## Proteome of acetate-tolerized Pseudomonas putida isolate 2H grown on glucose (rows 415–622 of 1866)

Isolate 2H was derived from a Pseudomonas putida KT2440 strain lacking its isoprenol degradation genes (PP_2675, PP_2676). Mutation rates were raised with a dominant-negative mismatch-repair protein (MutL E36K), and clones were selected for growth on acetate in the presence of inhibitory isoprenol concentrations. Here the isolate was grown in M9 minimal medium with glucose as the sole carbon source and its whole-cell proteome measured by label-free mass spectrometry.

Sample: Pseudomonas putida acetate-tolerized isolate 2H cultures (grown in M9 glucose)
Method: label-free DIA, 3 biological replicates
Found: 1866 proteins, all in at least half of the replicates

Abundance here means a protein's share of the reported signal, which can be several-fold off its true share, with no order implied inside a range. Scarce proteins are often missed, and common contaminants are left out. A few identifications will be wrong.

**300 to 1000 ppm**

| Gene name | Protein |
| --- | --- |
| aapJ | General amino acid ABC transporter, periplasmic binding protein |
| acdA | Acyl-CoA dehydrogenase |
| aceA | Isocitrate lyase |
| algP | Alginate regulatory protein AlgP |
| algY | Alginate biosynthesis negative regulator, serine protease AlgY |
| amn | AMP nucleosidase |
| arcC | Carbamate kinase |
| argF | Ornithine carbamoyltransferase |
| argJ | Arginine biosynthesis bifunctional protein ArgJ |
| aroC | Chorismate synthase |
| aspA | Aspartate ammonia-lyase |
| atpC | ATP synthase epsilon chain |
| bamD | Outer membrane protein assembly factor BamD |
| bfr | Ferroxidase |
| bioB | Biotin synthase |
| cafA | Cytoplasmic axial filament protein |
| cbpA | Curved DNA-binding protein |
| cheA | Histidine kinase |
| cheW | Purine-binding chemotaxis protein CheW |
| clpP | ATP-dependent Clp protease proteolytic subunit |
| cmk | Cytidylate kinase |
| crc | Catabolite repression control protein |
| cstA | Carbon starvation protein CstA |
| dcd | dCTP deaminase |
| ddlB | D-alanine--D-alanine ligase B |
| dnaA | Chromosomal replication initiator protein DnaA |
| dxs | 1-deoxy-D-xylulose-5-phosphate synthase |
| fabA | 3-hydroxydecanoyl-[acyl-carrier-protein] dehydratase |
| fabD | Malonyl CoA-acyl carrier protein transacylase |
| ffh | Signal recognition particle protein |
| fklB-2 | Peptidyl-prolyl cis-trans isomerase |
| fruR | Fructose transport system repressor FruR |
| ftsY | Signal recognition particle receptor FtsY |
| fur | Transcriptional regulator Fur |
| gcd | Glucose dehydrogenase (Pyrroloquinoline-quinone) |
| gcvT-1 | Aminomethyltransferase |
| glk | Glucokinase |
| glmS | Glutamine--fructose-6-phosphate aminotransferase [isomerizing] |
| glnE | Bifunctional glutamine synthetase adenylyltransferase/adenylyl-removing enzyme |
| gltR-2 | DNA-binding response regulator GltR |
| hemB-1 | Delta-aminolevulinic acid dehydratase |
| hemK | Release factor glutamine methyltransferase |
| hemN | Coproporphyrinogen-III oxidase |
| hemY | HemY protein |
| hisB | Imidazoleglycerol-phosphate dehydratase |
| hldE | Bifunctional protein HldE |
| hrpA | ATP-dependent helicase HrpA |
| hsdM | Type I restriction-modification system, M subunit |
| hslO | 33 kDa chaperonin |
| iscU | Iron-sulfur cluster assembly scaffold protein IscU |
| katA | Catalase |
| ligA | DNA ligase |
| lipA | Lipoyl synthase |
| lolA | Outer-membrane lipoprotein carrier protein |
| lsfA | Antioxidant protein LsfA |
| lysA-2 | Diaminopimelate decarboxylase |
| map | Methionine aminopeptidase |
| metZ | O-succinylhomoserine sulfhydrylase |
| mfd | Transcription-repair-coupling factor |
| mmsA-1 | Methylmalonate-semialdehyde dehydrogenase |
| mpl | UDP-N-acetylmuramate:L-alanyl-gamma-D-glutamyl-meso-diaminopimelate ligase |
| mqo2 | Probable malate:quinone oxidoreductase 2 |
| murF | UDP-N-acetylmuramoyl-tripeptide--D-alanyl-D-alanine ligase |
| mutS | DNA mismatch repair protein MutS |
| nadC | Nicotinate-nucleotide pyrophosphorylase |
| nadE | NH(3)-dependent NAD(+) synthetase |
| nspC | Carboxynorspermidine/carboxyspermidine decarboxylase |
| obg | GTPase Obg |
| ompH | Outer membrane protein OmpH |
| oprH | Outer membrane protein H1 |
| parB | Probable chromosome-partitioning protein ParB |
| parC | DNA topoisomerase 4 subunit A |
| petA | Ubiquinol-cytochrome c reductase iron-sulfur subunit |
| pheA | Chorismate mutase/prephenate dehydratase |
| ppiC-2 | Peptidyl-prolyl cis-trans isomerase C |
| ppnP | Pyrimidine/purine nucleoside phosphorylase |
| ppsD | Non-ribosomal siderophore peptide synthetase |
| ppx | Exopolyphosphatase |
| PP_0018 | TIGR04255 family protein |
| PP_0282 | Amino acid ABC transporter, periplasmic amino acid-binding protein |
| PP_0368 | Acyl-CoA dehydrogenase, putative |
| PP_0596 | Beta-alanine--pyruvate transaminase |
| PP_0750 | Aminopeptidase |
| PP_0855 | Ancillary SecYEG translocon subunit |
| PP_0885 | Dipeptide ABC transporter, periplasmic peptide-binding protein |
| PP_0909 | Imelysin-like domain-containing protein |
| PP_0953 | ABC transporter, ATP-binding protein, putative |
| PP_1111 | Synthetase, putative |
| PP_1113 | Pyridoxal-phosphate dependent enzyme family protein |
| PP_1121 | OmpA family protein |
| PP_1230 | DUF945 domain-containing protein |
| PP_1291 | PhoH family protein |
| PP_1322 | Lipoprotein, putative |
| PP_1352 | Nucleotide-binding protein PP_1352 |
| PP_1588 | Aminotransferase, class I |
| PP_1635 | DNA-binding response regulator |
| PP_1779 | Lipopolysaccharide ABC export system, ATP-binding protein |
| PP_1787 | Tetratricopeptide repeat protein |
| PP_1792 | Glycosyl transferase, group 2 family protein |
| PP_1794 | DUF4214 domain-containing protein |
| PP_1993 | Motility protein fimV |
| PP_2007 | P-47-related protein |
| PP_2036 | Dihydrodipicolinate synthase, putative |
| PP_2152 | Glycerophosphoryl diester phosphodiesterase, putative |
| PP_2310 | Methyl-accepting chemotaxis transducer |
| PP_2320 | L,D-TPase catalytic domain-containing protein |
| PP_2335 | Citrate synthase |
| PP_3248 | Dyp-type peroxidase family protein |
| PP_3382 | Gluconate dehydrogenase cytochrome c subunit, putative |
| PP_3491 | Enoly-coenzyme A hydratase/isomerase family protein |
| PP_3611 | Uncharacterized protein |
| PP_3620 | Cofactor of beta-methylthiolation of ribosomal protein S12 |
| PP_3693 | Transcriptional regulator MvaT, P16 subunit, putative |
| PP_3787 | Beta-ketoacyl-[acyl-carrier-protein] synthase III N-terminal domain-containing protein |
| PP_3988 | ATP-binding protein |
| PP_4038 | Dihydroorotate dehydrogenase family protein |
| PP_4150 | Peptide ABC transporter, ATP-binding protein |
| PP_4220 | Non-ribosomal peptide synthetase domain protein, putative |
| PP_4305 | Periplasmic thiosulfate-binding protein |
| PP_4506 | Nitroreductase family protein |
| PP_4532 | ATP-dependent RNA helicase, DEAD box family |
| PP_4545 | 3-oxoacyl-(Acyl-carrier-protein) synthase III, putative |
| PP_4798 | Membrane-bound lytic murein transglycosylase, putative |
| PP_4834 | SPFH domain/Band 7 family protein |
| PP_4881 | Iron ABC transporter, periplasmic iron-binding protein, putative |
| PP_4898 | tRNA threonylcarbamoyladenosine biosynthesis protein TsaE |
| PP_4981 | UPF0312 protein PP_4981 |
| PP_5007 | Polyhydroxyalkanoate granule-associated protein GA2 |
| PP_5024 | Amino acid ABC transporter, periplasmic amino acid-binding protein |
| PP_5058 | Carboxyl-terminal protease |
| PP_5077 | SPOR domain-containing protein |
| PP_5118 | Thiosulfate sulfurtransferase, putative |
| PP_5183 | Glutamine synthetase, putative |
| PP_5206 | Membrane fusion protein |
| PP_5283 | Periplasmic dipeptide-binding protein, putative |
| PP_5353 | Tim44-like domain-containing protein |
| prfC | Peptide chain release factor 3 |
| proA | Gamma-glutamyl phosphate reductase |
| proB | Glutamate 5-kinase |
| proC-2 | Pyrroline-5-carboxylate reductase |
| pta | Phosphate acetyltransferase |
| ptsP | Phosphoenolpyruvate-protein phosphotransferase PtsP |
| purE | N5-carboxyaminoimidazole ribonucleotide mutase |
| purK | N5-carboxyaminoimidazole ribonucleotide synthase |
| putA | Bifunctional protein PutA |
| pyrD | Dihydroorotate dehydrogenase (quinone) |
| pyrE | Orotate phosphoribosyltransferase |
| pyrF | Orotidine 5'-phosphate decarboxylase |
| pyrH | Uridylate kinase |
| qor-1 | Quinone oxidoreductase |
| radA | DNA repair protein radA |
| ribBA-1 | 3,4-dihydroxy-2-butanone 4-phosphate synthase |
| rmlD | dTDP-4-dehydrorhamnose reductase |
| rpmI | Large ribosomal subunit protein bL35 |
| rpoN | RNA polymerase sigma-54 factor |
| sdhC | Succinate dehydrogenase, cytochrome b556 subunit |
| spoT | Guanosine-3',5'-bis(Diphosphate) 3'-pyrophosphohydrolase |
| sthA | Soluble pyridine nucleotide transhydrogenase |
| tal | Transaldolase |
| thiG | Thiazole synthase |
| tldD | TldD protein |
| trhO | tRNA uridine(34) hydroxylase |
| trpC | Indole-3-glycerol phosphate synthase |
| trpD | Anthranilate phosphoribosyltransferase |
| ubiD | 3-octaprenyl-4-hydroxybenzoate carboxy-lyase |
| ubiE | Ubiquinone/menaquinone biosynthesis C-methyltransferase UbiE |
| uvrA | UvrABC system protein A |
| uvrD | DNA helicase |
| xanA | Phosphomannomutase |
| xpt | Xanthine phosphoribosyltransferase |
| ycgR | Flagellar brake protein YcgR |
| zipA | Cell division protein ZipA |

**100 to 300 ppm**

| Gene | Protein |
| --- | --- |
| anr | Transcriptional regulator Anr |
| ccoO-1 | Cytochrome c oxidase, cbb3-type, subunit II |
| ccoP-1 | Cbb3-type cytochrome c oxidase subunit |
| cysB | Transcriptional regulator CysB |
| fadD | Long-chain-fatty-acid-CoA ligase |
| ftsK | DNA translocase FtsK |
| gpsA | Glycerol-3-phosphate dehydrogenase [NAD(P)+] |
| ilvA-1 | L-threonine dehydratase |
| kdsB | 3-deoxy-manno-octulosonate cytidylyltransferase |
| metY | O-acetylhomoserine sulfhydrylase |
| mmsB | 3-hydroxyisobutyrate dehydrogenase |
| mnmG | tRNA uridine 5-carboxymethylaminomethyl modification enzyme MnmG |
| nuoI | NADH-quinone oxidoreductase subunit I |
| ompR-1 | DNA-binding response regulator OmpR |
| panC | Pantothenate synthetase |
| potF-1 | Putrescine ABC transporter, periplasmic putrescine-binding protein |
| PP_0321 | L-threonine aldolase |
| PP_0564 | DUF2333 family protein |
| PP_0957 | Arabinose 5-phosphate isomerase |
| PP_1081 | Glutaredoxin |
| PP_1245 | SH3b domain-containing protein |
| PP_1488 | Methyl-accepting chemotaxis transducer |
| PP_1752 | Polyphosphate kinase-2-related domain-containing protein |
| PP_1795 | Uncharacterized protein |
| PP_1872 | Aminotransferase, class I |
| PP_1893 | Acyl-CoA dehydrogenase, putative |
| PP_3384 | Gluconate 2-dehydrogenase gamma subunit |
| PP_3788 | Non-ribosomal peptide synthetase, putative |
| PP_4379 | 3-oxoacyl-(Acyl-carrier-protein) synthase III |
| PP_4573 | ATPase, AAA family |
| PP_4862 | Oxidoreductase, short chain dehydrogenase/reductase family |
| PP_5187 | Thiamine triphosphatase |
| prpB | 2-methylisocitrate lyase |
| purU-2 | Formyltetrahydrofolate deformylase |
| rpe | Ribulose-phosphate 3-epimerase |
| rpoS | RNA polymerase sigma factor RpoS |